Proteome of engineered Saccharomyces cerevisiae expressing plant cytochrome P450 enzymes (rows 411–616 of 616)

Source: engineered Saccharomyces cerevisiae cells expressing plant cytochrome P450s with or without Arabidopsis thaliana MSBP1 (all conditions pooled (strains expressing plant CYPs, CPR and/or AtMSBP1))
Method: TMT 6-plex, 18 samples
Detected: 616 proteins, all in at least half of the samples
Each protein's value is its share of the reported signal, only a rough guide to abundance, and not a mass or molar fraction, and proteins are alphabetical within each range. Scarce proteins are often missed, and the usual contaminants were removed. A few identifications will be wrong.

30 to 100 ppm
Altered inheritance of mitochondria protein 9, mitochondrial (AIM9); Actin-interacting protein 1 (AIP1); Alpha-mannosidase (AMS1); Ornithine carbamoyltransferase (ARG3); Protein ARG5,6, mitochondrial (ARG5,6); Pentafunctional AROM polypeptide (ARO1); Aromatic amino acid aminotransferase 2 (ARO9); Probable metalloprotease ARX1 (ARX1).
ATP synthase subunit gamma, mitochondrial (ATP3); ATP synthase subunit 4, mitochondrial (ATP4); Nuclear segregation protein BFR1 (BFR1); T-complex protein 1 subunit gamma (CCT3); T-complex protein 1 subunit theta (CCT8); Cell division control protein 10 (CDC10); Clustered mitochondria protein 1 (CLU1); Peptidyl-prolyl cis-trans isomerase C, mitochondrial (CPR3).
Cytochrome c1, heme protein, mitochondrial (CYT1); ATP-dependent RNA helicase DBP2 (DBP2); Inactive diphosphatase DCS2 (DCS2); Diphthine methyl ester synthase (DPH5); Putative glucokinase-2 (EMI2); Squalene epoxidase ERG1 (ERG1); Lanosterol 14-alpha demethylase CYP51 (ERG11); 3-keto-steroid reductase ERG27 (ERG27).
Enoyl-[acyl-carrier-protein] reductase, mitochondrial (ETR1); Long-chain-fatty-acid--CoA ligase 1 (FAA1); ATP synthase assembly factor FMC1, mitochondrial (FMC1); FK506-binding protein 1 (FPR1); Eukaryotic translation initiation factor 5B (FUN12); ATPase GET3 (GET3); Mitochondrial GTP/GDP carrier protein 1 (GGC1); 1,4-alpha-glucan-branching enzyme (GLC3).
Glycogen phosphorylase (GPH1); Imidazole glycerol phosphate synthase hisHF (HIS7); Hypoxanthine-guanine phosphoribosyltransferase (HPT1); Isocitrate lyase (ICL1); Acetolactate synthase small subunit, mitochondrial (ILV6); Inclusion body clearance protein IML2 (IML2); Benzil reductase ((S)-benzoin forming) IRC24 (IRC24); Protein ISD11 (ISD11).
2-oxoglutarate dehydrogenase, mitochondrial (KGD1); RNA cytidine acetyltransferase (KRE33); Leucine aminopeptidase 2 (LAP2); Deoxyhypusine hydroxylase (LIA1); Sphingolipid long chain base-responsive protein LSP1 (LSP1); NAD-dependent malic enzyme, mitochondrial (MAE1); Sulfate adenylyltransferase (MET3); MICOS complex subunit MIC10 (MIC10).
Malate synthase 1 (MLS1); Mitochondrial peculiar membrane protein 1 (MPM1); Meiotic sister-chromatid recombination protein 3 (MSC3); Methylenetetrahydrofolate dehydrogenase [NAD(+)] (MTD1); Multisite-specific tRNA:(cytosine-C(5))-methyltransferase (NCL1); NADPH--cytochrome P450 reductase (NCP1); NGG1-interacting factor 3 (NIF3); 25S rRNA (cytosine(2870)-C(5))-methyltransferase (NOP2).
Nucleolar protein 56 (NOP56); Nuclear localization sequence-binding protein (NSR1); Nucleoporin NUP60 (NUP60); 2-dehydropantoate 2-reductase (PAN5); PAB1-binding protein 1 (PBP1); Pyruvate decarboxylase isozyme 2 (PDC5); Saccharopepsin (PEP4); Protein PET10 (PET10).
Plasma membrane-associated coenzyme Q6 reductase PGA3 (PGA3); Lon protease homolog, mitochondrial (PIM1); Dolichyl-phosphate-mannose--protein mannosyltransferase 2 (PMT2); Proteasome subunit beta type-5 (PRE2); Proteasome subunit alpha type-2 (PRE8); Pyrroline-5-carboxylate reductase (PRO3); Pre-mRNA-processing ATP-dependent RNA helicase PRP5 (PRP5); Peroxiredoxin PRX1, mitochondrial (PRX1).
6,7-dimethyl-8-ribityllumazine synthase (RIB4); DNA-directed RNA polymerases I and III subunit RPAC1 (RPC40); Large ribosomal subunit protein eL22A (RPL22A/RPL22B); Large ribosomal subunit protein eL42B (RPL42B/RPL42A); Small ribosomal subunit protein eS10A (RPS10A/RPS10B); 26S proteasome regulatory subunit 6B homolog (RPT3); 26S proteasome regulatory subunit 6A (RPT5); RuvB-like protein 1 (RVB1).
RuvB-like protein 2 (RVB2); Small COPII coat GTPase SAR1 (SAR1); Single-stranded nucleic acid-binding protein (SBP1); Succinate dehydrogenase [ubiquinone] flavoprotein subunit, mitochondrial (SDH1/YJL045W); Protein transport protein SEC13 (SEC13); Coatomer subunit gamma (SEC21); Protein transport protein SEC24 (SEC24); Coatomer subunit beta (SEC26).
Protein transport protein SEC61 (SEC61); Phosphoserine phosphatase (SER2); S-(hydroxymethyl)glutathione dehydrogenase (SFA1); Sedoheptulose 1,7-bisphosphatase (SHB17); Pyridoxal 5'-phosphate synthase subunit SNZ1 (SNZ1/SNZ2/SNZ3); Superoxide dismutase [Mn], mitochondrial (SOD2); 6-phosphogluconolactonase 3 (SOL3); L-threo-3-hydroxyaspartate ammonia-lyase (SRY1).
Protein SSD1 (SSD1); Eukaryotic translation initiation factor 2 subunit alpha (SUI2); Eukaryotic peptide chain release factor subunit 1 (SUP45); Suppressor of yeast profilin deletion (SYP1); Transcription initiation factor TFIID subunit 2 (TAF2); Tricalbin-3 (TCB3); T-complex protein 1 subunit alpha (TCP1); Hydroxymethylpyrimidine/phosphomethylpyrimidine kinase THI20 (THI20).
Eukaryotic translation initiation factor 1A (TIF11); Eukaryotic translation initiation factor 4B (TIF3); Eukaryotic translation initiation factor 3 subunit I (TIF34); Eukaryotic translation initiation factor 5 (TIF5); Trans-aconitate 3-methyltransferase (TMT1); Thioredoxin reductase 1 (TRR1); Thioredoxin-2 (TRX2/TRX1); Dihydroorotase (URA4).
CTP synthase 1 (URA7); V-type proton ATPase subunit a, vacuolar isoform (VPH1); Uncharacterized glycosyl hydrolase YBR056W (YBR056W); Mitochondrial protein import protein MAS5 (YDJ1); MYG1 protein YER156C (YER156C); Endoplasmic reticulum transmembrane protein 3 (YET3); Protein YGP1 (YGP1); Putative proline--tRNA ligase YHR020W (YHR020W).
Putative zinc metalloproteinase YIL108W (YIL108W); Prenylated Rab acceptor 1 (YIP3); IML2-like protein YKR018C (YKR018C); Cysteine--tRNA ligase (YNL247W); Aldehyde reductase YPR1 (YPR1); GTP-binding protein YPT32/YPT11 (YPT32/YPT31); ADP-ribose pyrophosphatase (YSA1); Zinc finger chaperone ZPR1 (ZPR1).
Probable quinone oxidoreductase (ZTA1).

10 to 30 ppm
ARS-binding factor 2, mitochondrial (ABF2); Acetyl-CoA hydrolase (ACH1); Actin-related protein 2/3 complex subunit 2 (ARC35); Chorismate synthase ARO2 (ARO2); Serine/threonine-protein kinase ATG1 (ATG1); Autophagy-related protein 27 (ATG27); Indoleamine 2,3-dioxygenase (BNA2); Kynureninase (BNA5); Phosphatidylethanolamine N-methyltransferase (CHO2); Casein kinase II subunit beta' (CKB2); Choline kinase (CKI1); Heme A synthase COX15 (COX15); Cytochrome c isoform 1 (CYC1); ATP-dependent RNA helicase DBP5 (DBP5); m7GpppX diphosphatase (DCS1); C-22 sterol desaturase ERG5 (ERG5); Phenylalanine--tRNA ligase alpha subunit (FRS2).
eIF-2-alpha kinase activator GCN1 (GCN1); Glycine dehydrogenase (decarboxylating), mitochondrial (GCV2); Glycerol-3-phosphate dehydrogenase, mitochondrial (GUT2); Imidazoleglycerol-phosphate dehydratase (HIS3); Protein HLJ1 (HLJ1); Aspartokinase (HOM3); Serine/threonine-protein kinase HRK1 (HRK1); Methionine aminopeptidase 1 (MAP1); Mitochondrial-processing peptidase subunit beta (MAS1); Mitochondrial-processing peptidase subunit alpha (MAS2); Multiprotein-bridging factor 1 (MBF1); DnaJ homolog 1, mitochondrial (MDJ1); Elongation factor G, mitochondrial (MEF1); Putative aldehyde dehydrogenase-like protein YHR039C (MSC7); Maintenance of telomere capping protein 1 (MTC1); ATP-dependent (S)-NAD(P)H-hydrate dehydratase (NNR2); Protein NSG2 (NSG2).
Protein PBP4 (PBP4); Phosphoenolpyruvate carboxykinase (ATP) (PCK1); Probable 2-methylcitrate dehydratase (PDH1); ATP-dependent permease PDR12 (PDR12); Phosphoglucomutase 1 (PGM1); Protein phosphatase 2C homolog 2 (PTC2/PTC3); Pyruvate carboxylase 2 (PYC2); Replication factor A protein 1 (RFA1); 3,4-dihydroxy-2-butanone 4-phosphate synthase (RIB3); DNA-directed RNA polymerase II subunit RPB2 (RPB2); Phosphatidylinositol-3-phosphatase SAC1 (SAC1); Protein SCM4 (SCM4); Importin subunit alpha (SRP1); Eukaryotic translation initiation factor 2 subunit beta (SUI3); Succinate-semialdehyde dehydrogenase [NADP(+)] (UGA2); Vacuolar protein 8 (VAC8); Vacuolar protein-sorting-associated protein 24 (VPS24).
Flavoprotein-like protein YCP4 (YCP4); Eukaryotic translation initiation factor 2A (YGR054W); Uncharacterized oxidoreductase YJR096W (YJR096W); Uncharacterized protein YLR179C (YLR179C); Damage-control phosphatase YMR027W (YMR027W).

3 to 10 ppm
Actin-binding protein (ABP1); T-complex protein 1 subunit beta (CCT2); Protein EMP47 (EMP47); Golgi to ER traffic protein 4 (GET4); Mitochondrial inner membrane i-AAA protease supercomplex subunit MGR3 (MGR3); Large ribosomal subunit protein mL58 (MRPL20); Cysteine desulfurase, mitochondrial (NFS1); Nucleoporin NIC96 (NIC96); Succinate dehydrogenase [ubiquinone] iron-sulfur subunit, mitochondrial (SDH2); Suppressor protein STM1 (STM1); Ceramide-binding protein SVF1 (SVF1); Probable ATP-dependent kinase TDA10 (TDA10); Thiamine biosynthetic bifunctional enzyme (THI6); Trehalose synthase complex regulatory subunit TPS3 (TPS3); Vacuolar protein sorting-associated protein 21 (VPS21); UPF0587 protein YCR090C (YCR090C); Free methionine-R-sulfoxide reductase (YKL069W).

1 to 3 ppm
Serine/threonine-protein phosphatase 2B catalytic subunit A2 (CMP2/CNA1); L-lactate dehydrogenase (cytochrome) (CYB2); Protein arginine N-methyltransferase 1 (HMT1); ATP-dependent RNA helicase SUB2 (SUB2).